Stk33 – Serine/threonine-protein kinase 33, Mus musculus

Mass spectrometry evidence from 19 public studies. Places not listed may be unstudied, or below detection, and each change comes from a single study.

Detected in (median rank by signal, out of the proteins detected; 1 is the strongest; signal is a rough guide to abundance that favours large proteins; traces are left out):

forearm bone [#300 of 6400 (1 study)]
pelvis [#340 of 6100 (1 study)]
femur [#580 of 6200 (1 study)]
round spermatids [#720 of 6100 (2 studies, 660 to 780)]
testis [#1200 of 5200 (9 studies, middle half 1000 to 1500)]
sperm [#1300 of 4200 (3 studies, 720 to 2200)]
brain endothelial cells [#2900 of 7200 (1 study)]
gonadal white adipocytes [#3200 of 7600 (1 study)]
striatum [#3300 of 7800 (1 study)]
spermatogonia [#5100 of 7300 (1 study)]

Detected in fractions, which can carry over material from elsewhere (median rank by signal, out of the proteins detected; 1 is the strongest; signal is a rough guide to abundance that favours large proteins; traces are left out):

gonadal white adipocytes, culture medium [#1500 of 6900 (1 study)]

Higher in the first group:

zygotene vs leptotene spermatocytes [sorted male germ cells from mouse testis]: 4x (n=3)
early pachytene vs zygotene spermatocytes [sorted male germ cells from mouse testis]: 2.4x (n=3)

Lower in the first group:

Mov10l1 conditional knockout vs littermate control [testes of adult mice]: 1.7x (n=5)
NHWD870 (4 mg/kg, 3 weeks) vs untreated [testis of six-week-old male C57 mice]: 1.5x (n=3)